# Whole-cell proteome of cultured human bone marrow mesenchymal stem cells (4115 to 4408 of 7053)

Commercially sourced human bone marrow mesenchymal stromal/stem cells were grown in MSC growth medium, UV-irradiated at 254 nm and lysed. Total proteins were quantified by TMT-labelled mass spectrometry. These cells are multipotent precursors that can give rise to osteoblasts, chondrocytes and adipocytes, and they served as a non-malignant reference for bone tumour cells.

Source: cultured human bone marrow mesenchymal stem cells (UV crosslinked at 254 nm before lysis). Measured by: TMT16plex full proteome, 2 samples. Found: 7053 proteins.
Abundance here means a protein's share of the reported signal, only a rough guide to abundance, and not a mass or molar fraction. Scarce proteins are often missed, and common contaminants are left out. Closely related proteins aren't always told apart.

| rank | gene | accession | name | abundance (ppm) |
| --- | --- | --- | --- | --- |
| 4115 | BMP1 | P13497 | Bone morphogenetic protein 1 | 43 |
| 4116 | DAB2IP | Q5VWQ8 | Disabled homolog 2-interacting protein | 43 |
| 4117 | SLC29A1 | Q99808 | Equilibrative nucleoside transporter 1 | 43 |
| 4118 | NHSL1 | Q5SYE7 | NHS-like protein 1 | 43 |
| 4119 | TTI2 | E5RIH5 | TELO2-interacting protein 2 | 43 |
| 4120 | PTPN2 | P17706 | Tyrosine-protein phosphatase non-receptor type 2 | 43 |
| 4121 | MPG | P29372 | DNA-3-methyladenine glycosylase | 43 |
| 4122 | GPC6 | Q9Y625 | Glypican-6 | 43 |
| 4123 | BAZ2A | F8VU39 | Bromodomain adjacent to zinc finger domain protein 2A | 43 |
| 4124 | HDHD2 | K7EQD2 | Haloacid dehalogenase-like hydrolase domain-containing protein 2 | 42 |
| 4125 | PHRF1 | A0A0J9YWD5 | PHD and RING finger domain-containing protein 1 | 42 |
| 4126 | AFG2B | Q9BVQ7 | ATPase family gene 2 protein homolog B | 42 |
| 4127 | B4GAT1 | O43505 | Beta-1,4-glucuronyltransferase 1 | 42 |
| 4128 | APTX | A0A0A0MRW7 | Aprataxin | 42 |
| 4129 | E7EQ34 | E7EQ34 | Golgi SNAP receptor complex member 2 | 42 |
| 4130 | NAA30 | Q147X3 | N-alpha-acetyltransferase 30 | 42 |
| 4131 | NEK6 | Q9HC98 | Serine/threonine-protein kinase Nek6 | 42 |
| 4132 | NTMT1 | Q9BV86 | N-terminal Xaa-Pro-Lys N-methyltransferase 1 | 42 |
| 4133 | CNRIP1 | Q96F85 | CB1 cannabinoid receptor-interacting protein 1 | 42 |
| 4134 | PDCL | Q13371 | Phosducin-like protein | 42 |
| 4135 | NRM | H0Y6T6 | Nurim | 42 |
| 4136 | PIGU | Q9H490 | GPI-anchor transamidase component PIGU | 42 |
| 4137 | ABT1 | Q9ULW3 | Activator of basal transcription 1 | 42 |
| 4138 | OTULIN | Q96BN8 | Ubiquitin thioesterase otulin | 42 |
| 4139 | AP1G2 | O75843 | AP-1 complex subunit gamma-like 2 | 42 |
| 4140 | SLC43A3 | E9PS74 | Solute carrier family 43 member 3 | 42 |
| 4141 | NUBP1 | P53384 | Cytosolic Fe-S cluster assembly factor NUBP1 | 42 |
| 4142 | BUB1B | O60566 | Mitotic checkpoint serine/threonine-protein kinase BUB1 beta | 42 |
| 4143 | PUDP | E7EVH9 | Pseudouridine-5'-phosphatase | 42 |
| 4144 | SMAP2 | A0A087WV97 | Stromal membrane-associated protein 2 | 42 |
| 4145 | FAM111B | Q6SJ93 | Serine protease FAM111B | 42 |
| 4146 | CLCN7 | P51798 | H(+)/Cl(-) exchange transporter 7 | 42 |
| 4147 | RABIF | P47224 | Guanine nucleotide exchange factor MSS4 | 42 |
| 4148 | RBIS | Q8N0T1 | Ribosomal biogenesis factor | 42 |
| 4149 | SLC25A17 | O43808 | Peroxisomal membrane protein PMP34 | 42 |
| 4150 | IFT88 | Q13099 | Intraflagellar transport protein 88 homolog | 42 |
| 4151 | TACC3 | Q9Y6A5 | Transforming acidic coiled-coil-containing protein 3 | 42 |
| 4152 | INTS10 | Q9NVR2 | Integrator complex subunit 10 | 42 |
| 4153 | KDSR | K7ERC8 | 3-ketodihydrosphingosine reductase | 42 |
| 4154 | USP25 | Q9UHP3 | Ubiquitin carboxyl-terminal hydrolase 25 | 42 |
| 4155 | SLC2A1 | P11166 | Solute carrier family 2, facilitated glucose transporter member 1 | 42 |
| 4156 | GSTZ1 | A0A0C4DFM0 | Glutathione transferase zeta 1 (Maleylacetoacetate isomerase), isoform CRA_c | 42 |
| 4157 | RBM15B | Q8NDT2 | Putative RNA-binding protein 15B | 42 |
| 4158 | TRMT61A | Q96FX7 | tRNA (adenine(58)-N(1))-methyltransferase catalytic subunit TRMT61A | 42 |
| 4159 | NRBF2 | Q96F24 | Nuclear receptor-binding factor 2 | 42 |
| 4160 | RIOX1 | Q9H6W3 | Ribosomal oxygenase 1 | 42 |
| 4161 | P3H2 | Q8IVL5 | Prolyl 3-hydroxylase 2 | 42 |
| 4162 | FAM120B | A0A0D9SEJ5 | Constitutive coactivator of peroxisome proliferator-activated receptor gamma | 42 |
| 4163 | CRELD2 | Q6UXH1 | Protein disulfide isomerase CRELD2 | 41 |
| 4164 | SYNPO2 | H0Y9Y3 | Synaptopodin-2 | 41 |
| 4165 | ZFYVE19 | H3BRF9 | Abscission/NoCut checkpoint regulator | 41 |
| 4166 | ATP11C | A0A067XG54 | Phospholipid-transporting ATPase | 41 |
| 4167 | SRC | P12931 | Proto-oncogene tyrosine-protein kinase Src | 41 |
| 4168 | DCAKD | K7ESP4 | Dephospho-CoA kinase domain-containing protein | 41 |
| 4169 | LSM7 | K7EML7 | U6 snRNA-associated Sm-like protein LSm7 | 41 |
| 4170 | ZBTB21 | Q9ULJ3 | Zinc finger and BTB domain-containing protein 21 | 41 |
| 4171 | H1-0 | P07305 | Histone H1.0 | 41 |
| 4172 | GNPDA2 | Q8TDQ7 | Glucosamine-6-phosphate deaminase 2 | 41 |
| 4173 | JMJD1C | Q15652 | Probable JmjC domain-containing histone demethylation protein 2C | 41 |
| 4174 | VIMP | E9PN30 | Selenoprotein S | 41 |
| 4175 | DDHD1 | Q8NEL9 | Phospholipase DDHD1 | 41 |
| 4176 | BOLA3 | Q53S33 | BolA-like protein 3 | 41 |
| 4177 | PTPRG | A0A087WWP7 | Receptor-type tyrosine-protein phosphatase gamma | 41 |
| 4178 | NRAS | P01111 | GTPase NRas | 41 |
| 4179 | TUT1 | F5H0R1 | Speckle targeted PIP5K1A-regulated poly(A) polymerase | 41 |
| 4180 | ACTG1 | K7EM38 | Actin, cytoplasmic 2 | 41 |
| 4181 | RBFOX2 | O43251 | RNA binding protein fox-1 homolog 2 | 41 |
| 4182 | VPS8 | C9JJN9 | Vacuolar protein sorting-associated protein 8 homolog | 41 |
| 4183 | SIRT1 | Q96EB6 | NAD-dependent protein deacetylase sirtuin-1 | 41 |
| 4184 | PTRH2 | J3KQ48 | Peptidyl-tRNA hydrolase 2, mitochondrial | 41 |
| 4185 | PTEN | A0A0U1RR63 | Phosphatidylinositol 3,4,5-trisphosphate 3-phosphatase and dual-specificity protein phosphatase PTEN | 41 |
| 4186 | BRD3 | Q15059 | Bromodomain-containing protein 3 | 41 |
| 4187 | COLGALT2 | Q5SXQ3 | Procollagen galactosyltransferase 2 | 41 |
| 4188 | KDM5C | P41229 | Lysine-specific demethylase 5C | 41 |
| 4189 | AGTRAP | Q6RW13 | Type-1 angiotensin II receptor-associated protein | 41 |
| 4190 | HAUS1 | Q96CS2 | HAUS augmin-like complex subunit 1 | 41 |
| 4191 | PEX19 | P40855 | Peroxisomal biogenesis factor 19 | 41 |
| 4192 | IGSF8 | Q969P0 | Immunoglobulin superfamily member 8 | 41 |
| 4193 | CBLB | Q13191 | E3 ubiquitin-protein ligase CBL-B | 41 |
| 4194 | DENND1A | A0A0A0MS49 | DENN domain-containing protein 1A | 41 |
| 4195 | RABEP2 | Q9H5N1 | Rab GTPase-binding effector protein 2 | 41 |
| 4196 | SLC8A1 | P32418 | Sodium/calcium exchanger 1 | 41 |
| 4197 | KLHL22 | Q53GT1 | Kelch-like protein 22 | 40 |
| 4198 | ZNF512 | G3XAG1 | Zinc finger protein 512 | 40 |
| 4199 | CALCOCO1 | Q9P1Z2 | Calcium-binding and coiled-coil domain-containing protein 1 | 40 |
| 4200 | RAB33B | Q9H082 | Ras-related protein Rab-33B | 40 |
| 4201 | RPS10 | P46783 | Small ribosomal subunit protein eS10 | 40 |
| 4202 | CARMIL1 | Q5VZK9 | F-actin-uncapping protein LRRC16A | 40 |
| 4203 | ALG6 | A2A2G4 | Dolichyl pyrophosphate Man9GlcNAc2 alpha-1,3-glucosyltransferase | 40 |
| 4204 | SLC38A2 | Q96QD8 | Sodium-coupled neutral amino acid symporter 2 | 40 |
| 4205 | RNASEL | Q05823 | 2-5A-dependent ribonuclease | 40 |
| 4206 | CDKAL1 | Q5VV42 | Threonylcarbamoyladenosine tRNA methylthiotransferase | 40 |
| 4207 | OPHN1 | O60890 | Oligophrenin-1 | 40 |
| 4208 | QPRT | Q15274 | Nicotinate-nucleotide pyrophosphorylase [carboxylating] | 40 |
| 4209 | SLC19A1 | P41440 | Reduced folate transporter | 40 |
| 4210 | RPRD1B | Q9NQG5 | Regulation of nuclear pre-mRNA domain-containing protein 1B | 40 |
| 4211 | EXOSC4 | Q9NPD3 | Exosome complex component RRP41 | 40 |
| 4212 | ATF7IP | Q6VMQ6 | Activating transcription factor 7-interacting protein 1 | 40 |
| 4213 | RMND5A | Q9H871 | E3 ubiquitin-protein transferase RMND5A | 40 |
| 4214 | IMP3 | Q9NV31 | U3 small nucleolar ribonucleoprotein protein IMP3 | 40 |
| 4215 | COX15 | Q7KZN9 | Heme A synthase COX15 | 40 |
| 4216 | WBP4 | O75554 | WW domain-binding protein 4 | 40 |
| 4217 | AP4M1 | C9JC87 | AP-4 complex subunit mu-1 | 40 |
| 4218 | SAP130 | H7BXF5 | Histone deacetylase complex subunit SAP130 | 40 |
| 4219 | SGSH | P51688 | N-sulphoglucosamine sulphohydrolase | 40 |
| 4220 | ERAL1 | O75616 | GTPase Era, mitochondrial | 40 |
| 4221 | DPH1 | I3L1H5 | Diphthamide biosynthesis protein 1 | 40 |
| 4222 | ARL2BP | H3BM52 | ADP-ribosylation factor-like protein 2-binding protein | 40 |
| 4223 | FAM120C | Q9NX05 | Constitutive coactivator of PPAR-gamma-like protein 2 | 40 |
| 4224 | GOLPH3L | Q5T5I6 | Golgi phosphoprotein 3-like | 40 |
| 4225 | PTP4A2 | Q12974 | Protein tyrosine phosphatase type IVA 2 | 40 |
| 4226 | B3GAT3 | O94766 | Galactosylgalactosylxylosylprotein 3-beta-glucuronosyltransferase 3 | 40 |
| 4227 | AAAS | Q9NRG9 | Aladin | 40 |
| 4228 | RBX1 | P62877 | E3 ubiquitin-protein ligase RBX1 | 40 |
| 4229 | POLR1D | A0A0R4J2F3 | DNA-directed RNA polymerases I and III subunit RPAC2 | 40 |
| 4230 | PFN2 | C9J712 | Profilin | 40 |
| 4231 | LATS1 | O95835 | Serine/threonine-protein kinase LATS1 | 40 |
| 4232 | TBC1D20 | Q96BZ9 | TBC1 domain family member 20 | 40 |
| 4233 | CPQ | Q9Y646 | Carboxypeptidase Q | 39 |
| 4234 | TVP23C-CDRT4 | A0A0A6YYB9 | Golgi apparatus membrane protein TVP23 homolog | 39 |
| 4235 | KCTD3 | Q9Y597 | BTB/POZ domain-containing protein KCTD3 | 39 |
| 4236 | RNF31 | Q96EP0 | E3 ubiquitin-protein ligase RNF31 | 39 |
| 4237 | HAPLN1 | P10915 | Hyaluronan and proteoglycan link protein 1 | 39 |
| 4238 | RILPL1 | Q5EBL4 | RILP-like protein 1 | 39 |
| 4239 | ABI3BP | D3YTG3 | Target of Nesh-SH3 | 39 |
| 4240 | RAB4B | P61018 | Ras-related protein Rab-4B | 39 |
| 4241 | RDH14 | Q9HBH5 | Retinol dehydrogenase 14 | 39 |
| 4242 | RPAP2 | Q8IXW5 | Putative RNA polymerase II subunit B1 CTD phosphatase RPAP2 | 39 |
| 4243 | RHOT2 | Q8IXI1 | Mitochondrial Rho GTPase 2 | 39 |
| 4244 | POLR2H | C9JLU1 | DNA-directed RNA polymerases I, II, and III subunit RPABC3 | 39 |
| 4245 | AGPAT3 | Q9NRZ7 | 1-acyl-sn-glycerol-3-phosphate acyltransferase gamma | 39 |
| 4246 | FASTKD5 | Q7L8L6 | FAST kinase domain-containing protein 5, mitochondrial | 39 |
| 4247 | ARL14EP | Q8N8R7 | ARL14 effector protein | 39 |
| 4248 | NUP62 | P37198 | Nuclear pore glycoprotein p62 | 39 |
| 4249 | PPP2R5E | Q16537 | Serine/threonine-protein phosphatase 2A 56 kDa regulatory subunit epsilon isoform | 39 |
| 4250 | AGPAT5 | Q9NUQ2 | 1-acyl-sn-glycerol-3-phosphate acyltransferase epsilon | 39 |
| 4251 | MTMR10 | Q9NXD2 | Myotubularin-related protein 10 | 39 |
| 4252 | SENP3-EIF4A1 | A0A087X0R7 | Protein SENP3-EIF4A1 | 39 |
| 4253 | PRSS23 | O95084 | Serine protease 23 | 39 |
| 4254 | MORC2 | Q9Y6X9 | ATPase MORC2 | 39 |
| 4255 | ATP7A | Q04656 | Copper-transporting ATPase 1 | 39 |
| 4256 | TACC2 | O95359 | Transforming acidic coiled-coil-containing protein 2 | 39 |
| 4257 | AAR2 | Q9Y312 | Protein AAR2 homolog | 39 |
| 4258 | ADAM17 | P78536 | Disintegrin and metalloproteinase domain-containing protein 17 | 39 |
| 4259 | IRAK1 | D3YTB5 | Interleukin-1 receptor-associated kinase 1 | 39 |
| 4260 | RPS6KB1 | P23443 | Ribosomal protein S6 kinase beta-1 | 39 |
| 4261 | ALG3 | C9J7S5 | Dol-P-Man:Man(5)GlcNAc(2)-PP-Dol alpha-1,3-mannosyltransferase | 39 |
| 4262 | ARF5 | P84085 | ADP-ribosylation factor 5 | 39 |
| 4263 | P0DN76 | P0DN76 | Splicing factor U2AF 35 kDa subunit-like protein | 39 |
| 4264 | CSTF2T | Q9H0L4 | Cleavage stimulation factor subunit 2 tau variant | 39 |
| 4265 | UBE2A | A0A0D9SG71 | Ubiquitin-conjugating enzyme E2 A | 39 |
| 4266 | TMED7-TICAM2 | A0A0A6YYA0 | Protein TMED7-TICAM2 | 39 |
| 4267 | NUDT2 | P50583 | Bis(5'-nucleosyl)-tetraphosphatase [asymmetrical] | 39 |
| 4268 | NUP210 | Q8TEM1 | Nuclear pore membrane glycoprotein 210 | 39 |
| 4269 | DAPK3 | O43293 | Death-associated protein kinase 3 | 39 |
| 4270 | PKP4 | A0A0D9SF60 | Plakophilin-4 | 39 |
| 4271 | F8A1 | P23610 | 40-kDa huntingtin-associated protein | 39 |
| 4272 | SETD2 | Q9BYW2 | Histone-lysine N-methyltransferase SETD2 | 39 |
| 4273 | NUDT4 | Q9NZJ9 | Diphosphoinositol polyphosphate phosphohydrolase 2 | 39 |
| 4274 | DOP1B | Q9Y3R5 | Protein DOP1B | 39 |
| 4275 | MCL1 | Q07820 | Induced myeloid leukemia cell differentiation protein Mcl-1 | 39 |
| 4276 | CYBC1 | Q9BQA9 | Cytochrome b-245 chaperone 1 | 39 |
| 4277 | GPC1 | P35052 | Glypican-1 | 39 |
| 4278 | L2HGDH | C9JVN9 | L-2-hydroxyglutarate dehydrogenase, mitochondrial | 39 |
| 4279 | ZMAT2 | Q96NC0 | Zinc finger matrin-type protein 2 | 39 |
| 4280 | USP28 | Q96RU2 | Ubiquitin carboxyl-terminal hydrolase 28 | 39 |
| 4281 | HINT1 | P49773 | Adenosine 5'-monophosphoramidase HINT1 | 38 |
| 4282 | MPP1 | Q00013 | 55 kDa erythrocyte membrane protein | 38 |
| 4283 | ZHX3 | Q9H4I2 | Zinc fingers and homeoboxes protein 3 | 38 |
| 4284 | TMEM106B | Q9NUM4 | Transmembrane protein 106B | 38 |
| 4285 | TXNDC17 | Q9BRA2 | Thioredoxin domain-containing protein 17 | 38 |
| 4286 | PDE5A | O76074 | cGMP-specific 3',5'-cyclic phosphodiesterase | 38 |
| 4287 | NANP | Q8TBE9 | N-acylneuraminate-9-phosphatase | 38 |
| 4288 | HSDL1 | Q3SXM5 | Inactive hydroxysteroid dehydrogenase-like protein 1 | 38 |
| 4289 | CD81 | A6NMH8 | Tetraspanin | 38 |
| 4290 | PRPF4B | H0YDJ3 | Serine/threonine-protein kinase PRP4 homolog | 38 |
| 4291 | METTL5 | B8ZZC8 | Methyltransferase-like protein 5 | 38 |
| 4292 | ACOX3 | O15254 | Peroxisomal acyl-coenzyme A oxidase 3 | 38 |
| 4293 | TRIM26 | Q12899 | Tripartite motif-containing protein 26 | 38 |
| 4294 | EGLN1 | Q9GZT9 | Egl nine homolog 1 | 38 |
| 4295 | DMAP1 | Q9NPF5 | DNA methyltransferase 1-associated protein 1 | 38 |
| 4296 | RIOK3 | B4E1Q4 | Serine/threonine-protein kinase RIO3 | 38 |
| 4297 | PRP4K | Q13523 | Serine/threonine-protein kinase PRP4 homolog | 38 |
| 4298 | ANAPC10 | Q9UM13 | Anaphase-promoting complex subunit 10 | 38 |
| 4299 | ABCC4 | O15439 | ATP-binding cassette sub-family C member 4 | 38 |
| 4300 | SHROOM3 | Q8TF72 | Protein Shroom3 | 38 |
| 4301 | CKAP2 | Q8WWK9 | Cytoskeleton-associated protein 2 | 38 |
| 4302 | ZC3H13 | Q5T200 | Zinc finger CCCH domain-containing protein 13 | 38 |
| 4303 | TLE3 | Q04726 | Transducin-like enhancer protein 3 | 38 |
| 4304 | CLK3 | P49761 | Dual specificity protein kinase CLK3 | 38 |
| 4305 | MYO19 | Q96H55 | Unconventional myosin-XIX | 38 |
| 4306 | RABEPK | Q7Z6M1 | Rab9 effector protein with kelch motifs | 38 |
| 4307 | EHMT1 | Q9H9B1 | Histone-lysine N-methyltransferase EHMT1 | 38 |
| 4308 | MINK1 | Q8N4C8 | Misshapen-like kinase 1 | 38 |
| 4309 | GTF2A2 | P52657 | Transcription initiation factor IIA subunit 2 | 38 |
| 4310 | CD248 | Q9HCU0 | Endosialin | 38 |
| 4311 | IFT172 | Q9UG01 | Intraflagellar transport protein 172 homolog | 38 |
| 4312 | ELP6 | C9IYN7 | Elongator complex protein 6 | 38 |
| 4313 | LRRC41 | A0A087WTU1 | Leucine-rich repeat-containing protein 41 | 38 |
| 4314 | TBC1D1 | Q86TI0 | TBC1 domain family member 1 | 38 |
| 4315 | MFSD1 | Q9H3U5 | Lysosomal dipeptide transporter MFSD1 | 38 |
| 4316 | CBX1 | B5MD17 | Chromobox protein homolog 1 | 38 |
| 4317 | RAB27A | H3BN55 | Ras-related protein Rab-27A | 38 |
| 4318 | CTU2 | H3BSW6 | Cytoplasmic tRNA 2-thiolation protein 2 | 38 |
| 4319 | CXorf38 | Q8TB03 | Uncharacterized protein CXorf38 | 38 |
| 4320 | MPHOSPH8 | Q99549 | M-phase phosphoprotein 8 | 38 |
| 4321 | MGMT | P16455 | Methylated-DNA--protein-cysteine methyltransferase | 38 |
| 4322 | COASY | Q13057 | Bifunctional coenzyme A synthase | 38 |
| 4323 | TANK | Q92844 | TRAF family member-associated NF-kappa-B activator | 37 |
| 4324 | PEX16 | E9PQW0 | Peroxisomal membrane protein PEX16 | 37 |
| 4325 | ENDOG | Q14249 | Endonuclease G, mitochondrial | 37 |
| 4326 | MIB1 | Q86YT6 | E3 ubiquitin-protein ligase MIB1 | 37 |
| 4327 | VPS37A | Q8NEZ2 | Vacuolar protein sorting-associated protein 37A | 37 |
| 4328 | RAB5B | P61020 | Ras-related protein Rab-5B | 37 |
| 4329 | DTD1 | A0A087WZV9 | D-tyrosyl-tRNA(Tyr) deacylase | 37 |
| 4330 | ARL6IP6 | Q8N6S5 | ADP-ribosylation factor-like protein 6-interacting protein 6 | 37 |
| 4331 | KDM1B | H0Y6H0 | Lysine-specific histone demethylase 1B | 37 |
| 4332 | LPCAT1 | Q8NF37 | Lysophosphatidylcholine acyltransferase 1 | 37 |
| 4333 | TRMT2A | F2Z2W7 | tRNA (uracil-5-)-methyltransferase homolog A | 37 |
| 4334 | MRPL18 | Q9H0U6 | Large ribosomal subunit protein uL18m | 37 |
| 4335 | C1D | J3KPZ4 | Nuclear nucleic acid-binding protein C1D | 37 |
| 4336 | KIF21A | Q7Z4S6 | Kinesin-like protein KIF21A | 37 |
| 4337 | SMYD2 | Q9NRG4 | N-lysine methyltransferase SMYD2 | 37 |
| 4338 | MAPK7 | Q13164 | Mitogen-activated protein kinase 7 | 37 |
| 4339 | ERG28 | Q9UKR5 | Ergosterol biosynthetic protein 28 homolog | 37 |
| 4340 | DNAJC15 | Q9Y5T4 | DnaJ homolog subfamily C member 15 | 37 |
| 4341 | LRRC17 | Q8N6Y2 | Leucine-rich repeat-containing protein 17 | 37 |
| 4342 | PEX5 | B4E0T2 | Peroxisomal targeting signal 1 receptor | 37 |
| 4343 | LIN54 | Q6MZP7 | Protein lin-54 homolog | 37 |
| 4344 | CLDN11 | O75508 | Claudin-11 | 37 |
| 4345 | GSTM2 | P28161 | Glutathione S-transferase Mu 2 | 37 |
| 4346 | SETX | Q7Z333 | Probable helicase senataxin | 37 |
| 4347 | WDR61 | H0YN81 | WD repeat-containing protein 61 | 37 |
| 4348 | CCDC14 | A0A0A0MR27 | Coiled-coil domain-containing protein 14 | 37 |
| 4349 | EIF1AD | E9PLI6 | Probable RNA-binding protein EIF1AD | 37 |
| 4350 | MRPS10 | P82664 | Small ribosomal subunit protein uS10m | 37 |
| 4351 | CASKIN2 | Q8WXE0 | Caskin-2 | 37 |
| 4352 | CKS1B | P61024 | Cyclin-dependent kinases regulatory subunit 1 | 37 |
| 4353 | LAMP2 | P13473 | Lysosome-associated membrane glycoprotein 2 | 37 |
| 4354 | DLC1 | Q96QB1 | Rho GTPase-activating protein 7 | 37 |
| 4355 | CDK5RAP2 | Q96SN8 | CDK5 regulatory subunit-associated protein 2 | 37 |
| 4356 | UHRF2 | Q96PU4 | E3 ubiquitin-protein ligase UHRF2 | 37 |
| 4357 | ACSF2 | E9PF16 | Acyl-CoA synthetase family member 2, mitochondrial | 37 |
| 4358 | COQ5 | Q5HYK3 | 2-methoxy-6-polyprenyl-1,4-benzoquinol methylase, mitochondrial | 37 |
| 4359 | LRWD1 | Q9UFC0 | Leucine-rich repeat and WD repeat-containing protein 1 | 37 |
| 4360 | FN3KRP | Q9HA64 | Ketosamine-3-kinase | 37 |
| 4361 | ERMP1 | Q7Z2K6 | Endoplasmic reticulum metallopeptidase 1 | 37 |
| 4362 | ZGPAT | Q8N5A5 | Zinc finger CCCH-type with G patch domain-containing protein | 37 |
| 4363 | SPICE1 | Q8N0Z3 | Spindle and centriole-associated protein 1 | 37 |
| 4364 | SMAD4 | K7EIU8 | Mothers against decapentaplegic homolog | 37 |
| 4365 | NOTCH3 | Q9UM47 | Neurogenic locus notch homolog protein 3 | 37 |
| 4366 | SEMA3C | Q99985 | Semaphorin-3C | 37 |
| 4367 | PTTG1 | O95997 | Securin | 37 |
| 4368 | CXXC1 | K7EQ21 | CXXC finger 1 (PHD domain), isoform CRA_c | 37 |
| 4369 | ZCCHC9 | Q8N567 | Zinc finger CCHC domain-containing protein 9 | 37 |
| 4370 | EIF4ENIF1 | B1AKL4 | Eukaryotic translation initiation factor 4E transporter | 36 |
| 4371 | ATP5J2-PTCD1 | G3V325 | Protein ATP5J2-PTCD1 | 36 |
| 4372 | MAX | P61244 | Protein max | 36 |
| 4373 | ATRN | O75882 | Attractin | 36 |
| 4374 | RTL8C | A6ZKI3 | Retrotransposon Gag-like protein 8C | 36 |
| 4375 | MBD1 | A0A0A0MS90 | Methyl-CpG-binding domain protein 1 | 36 |
| 4376 | INTS5 | Q6P9B9 | Integrator complex subunit 5 | 36 |
| 4377 | MYEF2 | A0A0A0MQW0 | Myelin expression factor 2 | 36 |
| 4378 | DCPS | Q96C86 | m7GpppX diphosphatase | 36 |
| 4379 | PRPS2 | P11908 | Ribose-phosphate pyrophosphokinase 2 | 36 |
| 4380 | SKP2 | A0A0A0MTL5 | S-phase kinase-associated protein 2 | 36 |
| 4381 | CTDP1 | A0A0A0MR03 | RNA polymerase II subunit A C-terminal domain phosphatase | 36 |
| 4382 | TOMM7 | A0A087WZY2 | Mitochondrial import receptor subunit TOM7 homolog | 36 |
| 4383 | NAF1 | Q96HR8 | H/ACA ribonucleoprotein complex non-core subunit NAF1 | 36 |
| 4384 | EXD2 | Q9NVH0 | Exonuclease 3'-5' domain-containing protein 2 | 36 |
| 4385 | H1-2 | P16403 | Histone H1.2 | 36 |
| 4386 | UCKL1 | Q9NWZ5 | Uridine-cytidine kinase-like 1 | 36 |
| 4387 | TAMM41 | Q96BW9 | Phosphatidate cytidylyltransferase, mitochondrial | 36 |
| 4388 | COQ9 | H3BNT2 | Ubiquinone biosynthesis protein COQ9, mitochondrial | 36 |
| 4389 | SGCB | Q16585 | Beta-sarcoglycan | 36 |
| 4390 | KLC4 | Q9NSK0 | Kinesin light chain 4 | 36 |
| 4391 | SELT | A0A087WVA1 | Selenoprotein T | 36 |
| 4392 | NCAPH | Q15003 | Condensin complex subunit 2 | 36 |
| 4393 | RPP30 | P78346 | Ribonuclease P protein subunit p30 | 36 |
| 4394 | CIAO3 | Q9H6Q4 | Cytosolic iron-sulfur assembly component 3 | 36 |
| 4395 | ITGA11 | Q9UKX5 | Integrin alpha-11 | 36 |
| 4396 | VMP1 | Q96GC9 | Vacuole membrane protein 1 | 36 |
| 4397 | CDK6 | Q00534 | Cyclin-dependent kinase 6 | 36 |
| 4398 | PRKAB1 | Q9Y478 | 5'-AMP-activated protein kinase subunit beta-1 | 36 |
| 4399 | WARS2 | Q9UGM6 | Tryptophan--tRNA ligase, mitochondrial | 36 |
| 4400 | BCR | P11274 | Breakpoint cluster region protein | 36 |
| 4401 | PIK3CB | P42338 | Phosphatidylinositol 4,5-bisphosphate 3-kinase catalytic subunit beta isoform | 36 |
| 4402 | LRCH4 | O75427 | Leucine-rich repeat and calponin homology domain-containing protein 4 | 36 |
| 4403 | POLR2E | P19388 | DNA-directed RNA polymerases I, II, and III subunit RPABC1 | 36 |
| 4404 | CBX8 | Q9HC52 | Chromobox protein homolog 8 | 36 |
| 4405 | DCBLD1 | Q8N8Z6 | Discoidin, CUB and LCCL domain-containing protein 1 | 36 |
| 4406 | NDUFB4 | O95168 | NADH dehydrogenase [ubiquinone] 1 beta subcomplex subunit 4 | 36 |
| 4407 | UEVLD | Q8IX04 | Ubiquitin-conjugating enzyme E2 variant 3 | 36 |
| 4408 | TP53BP2 | Q13625 | Apoptosis-stimulating of p53 protein 2 | 36 |